## Tmem230 Transmembrane protein 230 in Mus musculus

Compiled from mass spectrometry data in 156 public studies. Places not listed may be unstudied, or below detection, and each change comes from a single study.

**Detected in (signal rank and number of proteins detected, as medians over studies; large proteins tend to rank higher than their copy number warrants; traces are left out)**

* cone photoreceptors | #610 of 1100 (1 study)
* round spermatids | #1700 of 6100 (2 studies, 1500 to 2000)
* MutuDC cells | #1600 of 5200 (1 study)
* retina | #1800 of 5400 (6 studies, 1600 to 4400)
* mammary xenograft tumor (Homo sapiens with Mus musculus) | #2400 of 8100 (1 study)
* forebrain excitatory neurons | #1900 of 4700 (1 study)
* immortalized bone marrow-derived macrophages | #2200 of 6300 (1 study)
* late 1-cell embryo | #2100 of 5200 (2 studies, 1900 to 2200)
* spinal cord macrophages | #2600 of 8400 (1 study)
* BV-2 cells | #2400 of 7100 (2 studies, 1600 to 3200)
* pancreas | #2500 of 7400 (2 studies, 2200 to 2800)
* splenic red pulp macrophages | #2400 of 6400 (1 study)
* Paneth cells (Mus musculus with Salmonella enterica) | #2000 of 4600 (1 study)
* late 2-cell embryo | #2200 of 5200 (2 studies, 2000 to 2400)
* neural retina | #2400 of 6200 (2 studies, 2000 to 2900)
* colon epithelium (Mus musculus with Citrobacter rodentium) | #2500 of 6300 (1 study)
* microglia | #2600 of 6700 (6 studies, 1800 to 3500)
* testis | #3000 of 8500 (4 studies, 2200 to 6300)
* Paneth cells | #2200 of 4600 (1 study)
* visceral adipose tissue | #3100 of 8700 (1 study)
* tenocytes | #2700 of 6200 (1 study)
* subcutaneous adipose tissue | #3300 of 8700 (1 study)
* brain endothelial cells | #3000 of 7200 (1 study)
* spinal cord stem cell cultures | #2600 of 4900 (1 study)
* MII oocytes | #2700 of 5200 (2 studies, 2300 to 3000)
* hepatocytes | #3100 of 6600 (3 studies, 2600 to 3700)
* peritoneal macrophages | #3100 of 6800 (1 study)
* leukemia stem cells | #3000 of 6100 (2 studies, 2000 to 4000)
* RAW264.7 cells | #2900 of 5700 (2 studies, 2600 to 3300)
* cortex | #3200 of 6700 (1 study)
* MIN6 cells | #3700 of 8300 (1 study)
* marginal zone B cells | #2800 of 4900 (1 study)
* splenic marginal zone B cells | #2800 of 4900 (1 study)
* B16-F10 cells | #3500 of 7400 (1 study)
* colon epithelial cells | #3500 of 7300 (2 studies, 3400 to 3500)
* cardiomyocytes | #3100 of 5800 (2 studies, 2600 to 3600)
* left ventricle | #2900 of 5000 (2 studies, 2700 to 3200)
* pancreatic islets | #3500 of 7200 (2 studies, 3300 to 3700)
* primary neurons | #4000 of 9200 (1 study)
* IMG microglial cells | #3700 of 7700 (2 studies, 3100 to 4300)
* glomerulus | #3600 of 7200 (2 studies, 3300 to 3900)
* skeletal muscle | #3400 of 6500 (3 studies, 1100 to 3900)
* primary hepatocytes | #3000 of 4900 (2 studies, 2600 to 3300)
* brown adipose tissue | #3600 of 7000 (2 studies, 2900 to 4200)
* heart left ventricle | #3000 of 5000 (1 study)
* cortical neurons | #3300 of 5800 (2 studies, 2700 to 3800)
* brain | #3800 of 7600 (7 studies, 2300 to 6200)
* liver | #3400 of 5900 (23 studies, middle half 2900 to 3700)
* bone marrow-derived macrophages | #3500 of 6300 (4 studies, 2800 to 5300)
* muscle stem cells | #3400 of 5900 (2 studies, 2200 to 4600)
* dorsal root ganglion | #4000 of 7900 (3 studies, 3500 to 4800)
* embryonic stem cells | #3600 of 6400 (7 studies, 1800 to 5300)
* cerebellum | #3800 of 7000 (2 studies, 3600 to 4000)
* cultured microglia | #3800 of 7000 (1 study)
* J774A.1 cells | #3500 of 5900 (1 study)
* heart | #3700 of 6000 (2 studies, 3000 to 4400)
* intestinal epithelial cells | #4100 of 7300 (1 study)
* BMA3.1A7 cells | #3500 of 5500 (1 study)
* embryonic cerebral cortex | #3800 of 6200 (2 studies, 3700 to 3900)
* spermatogonia | #4100 of 7300 (1 study)
* CD8+ T cells | #4000 of 6900 (5 studies, 3100 to 4900)
* gonadal white adipocytes | #4300 of 7600 (1 study)
* kidney | #4000 of 6700 (3 studies, 3200 to 4200)
* embryonic fibroblasts | #4100 of 6900 (7 studies, 2900 to 5000)
* sciatic nerve | #4200 of 7100 (2 studies, 3700 to 4700)
* lung | #4800 of 9100 (3 studies, 4100 to 5600)
* intestine | #4700 of 7800 (2 studies, 4300 to 5100)
* CD4+ T cells | #4600 of 7400 (3 studies, 2300 to 5000)
* hippocampus | #4500 of 6800 (3 studies, 2900 to 5200)
* spleen | #5100 of 8700 (2 studies, 4900 to 5400)
* pluripotent stem cells | #4600 of 7000 (1 study)
* colon | #5000 of 8200 (2 studies, 4600 to 5300)
* astrocytes | #4400 of 6200 (1 study)
* fibroblasts | #5000 of 7900 (1 study)
* stomach | #5100 of 8000 (2 studies, 4900 to 5200)
* ML-1 cells | #4800 of 7000 (1 study)
* hepatoma cells | #5300 of 8600 (1 study)
* Hepa 1-6 cells | #5200 of 7800 (1 study)
* hippocampal neurons | #5400 of 8000 (1 study)
* thoracic aorta | #5400 of 7900 (1 study)
* thalamus | #5800 of 8800 (1 study)
* glomeruli | #6600 of 9700 (1 study)

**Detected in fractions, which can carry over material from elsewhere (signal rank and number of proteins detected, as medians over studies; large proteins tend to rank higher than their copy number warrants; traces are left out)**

* GT1-7 cells, mitochondria | #940 of 3400 (1 study)
* GT1-7 cells, light organelle pellet | #990 of 3500 (1 study)

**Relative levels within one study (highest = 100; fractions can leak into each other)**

* 4-cell embryo 100, late 2-cell embryo 97, late 1-cell embryo 91, MII oocytes 80, down to blastocyst 41

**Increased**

* MYCi361 vs untreated, both activated — primary B cells from mouse lymph nodes — 2.4× (n=3)
* CYLD-deficient vs wild-type, day 3 of reprogramming — mouse embryonic fibroblasts and early iPSC colonies during reprogramming with Yamanaka factors — 1.8× (n=3)
* CYLD-deficient vs wild-type, day 4 of reprogramming — mouse embryonic fibroblasts and early iPSC colonies during reprogramming with Yamanaka factors — 1.7× (n=3)
* Ctu1 knockout vs control, both with 50 nM rapamycin — mouse EPP2 pancreatic cancer cells with doxycycline-induced Cas9 — 1.5× (n=5)
* Elp3 knockout vs control, both with 50 nM rapamycin — mouse EPP2 pancreatic cancer cells with doxycycline-induced Cas9 — 1.9× (n=5)
* 50 nM rapamycin (40 h) vs DMSO in Ctu1 knockout cells — mouse EPP2 pancreatic cancer cells with doxycycline-induced Cas9 — 1.7× (n=5)
* 50 nM rapamycin (40 h) vs DMSO in Elp3 knockout cells — mouse EPP2 pancreatic cancer cells with doxycycline-induced Cas9 — 2× (n=5)
* differentiated enterocyte-like state (Wnt inhibition with IWP-2) vs crypt-like state (Wnt stimulation with CHIR99021) — mini-gut organoids grown from mouse Lgr5+ intestinal stem cells in Matrigel — 1.6× (n=3)
* differentiated (Wnt inhibition, IWP-2) vs crypt-like (Wnt stimulation, CHIR99021) — mini-gut organoids grown in Matrigel from mouse Lgr5+ intestinal stem cells — 1.6× (n=3)
* hepatocyte-specific Atg7 knockout vs control — cytoplasmic fraction of livers from 3-month-old C57BL/6 mice — 5.7×
* hepatocyte Atg7 knockout with p62 S351A vs control — cytoplasmic fraction of livers from 3-month-old C57BL/6 mice — 3.9×
* hepatocyte Atg7 knockout with p62 T352A vs control — cytoplasmic fraction of livers from 3-month-old C57BL/6 mice — 7.5×
* zygotene vs leptotene spermatocytes — sorted male germ cells from mouse testis — 5.2× (n=3)
* early pachytene vs zygotene spermatocytes — sorted male germ cells from mouse testis — 2.4× (n=3)

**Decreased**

* 8-cell embryo vs 4-cell embryo — mouse oocytes and preimplantation embryos — 2.4× (n=3)
* Myc knockout vs control — splenic follicular B cells from mice, sorted and activated in culture with anti-IgM and IL-4 for 24 h — 2× (n=3)
* activated vs naive — primary B cells from mouse lymph nodes — 2.2× (n=3)
* anti-CD40 + IL-4 (40 h) vs naive — B cells purified from lymph nodes of adult C57BL/6 mice — 1.6× (n=3)
* anti-IgM (40 h) vs naive — B cells purified from lymph nodes of adult C57BL/6 mice — 1.9× (n=3)
* anti-IgM + anti-CD40 (40 h) vs naive — B cells purified from lymph nodes of adult C57BL/6 mice — 1.9× (n=3)
* anti-IgM + anti-CD40 + IL-4 (40 h) vs naive — B cells purified from lymph nodes of adult C57BL/6 mice — 1.8× (n=3)
* anti-IgM + IL-4 (40 h) vs naive — B cells purified from lymph nodes of adult C57BL/6 mice — 1.9× (n=3)
* heterozygous Chchd10 mutant knock-in vs wild type — heart tissue of mice — 1.5× (n=4)
* Slc6a6 (TauT) knockout vs wild type — Lin-negative leukemia stem cells sorted from spleens of leukemic mice — 1.5× (n=5)
* postnatal day 10 vs day 5 — oocytes isolated from mouse ovaries — 2× (n=6)
* 14-week-old vs 4-week-old females — sciatic nerve of C57BL/6J mice — 1.5× (n=3)

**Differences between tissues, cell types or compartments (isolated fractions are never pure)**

* brain capillary fraction vs whole brain lysate — Mus musculus — 2.3× lower (n=4)

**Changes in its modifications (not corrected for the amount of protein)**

* S14 phosphorylation (Q8CIB6): pilocarpine-induced status epilepticus vs mock treatment, both 24 h after, diazepam given to both — hippocampus of adult male C57BL/6N mice — 1.4× higher (n=4)
* S24 phosphorylation (Q8CIB6): HBSS starvation (1 h) vs fed DMEM, in ULK1-re-expressing cells — ULK1/ULK2 double knockout mouse embryonic fibroblasts — 1.6× lower (n=5)
* S24 phosphorylation (Q8CIB6): etoposide (0.5 µM, 4 h) vs untreated — mouse embryonic stem cells grown in SILAC medium — 1.6× higher (n=2)
* S24 phosphorylation (Q8CIB6): day 3 vs day 1 after plating, Erk1 R84H — mouse NIH3T3 cell clones stably expressing human Erk1 — 2.2× lower (n=3)
* S24 phosphorylation (Q8CIB6): BVD-523 vs no inhibitor, wild-type Erk1, day 3 — mouse NIH3T3 cell clones stably expressing human Erk1 — 3.1× lower (n=3)
* S24 phosphorylation (Q8CIB6): BVD-523 vs no inhibitor, Erk1 R84S, day 3 — mouse NIH3T3 cell clones stably expressing human Erk1 — 5.2× lower (n=3)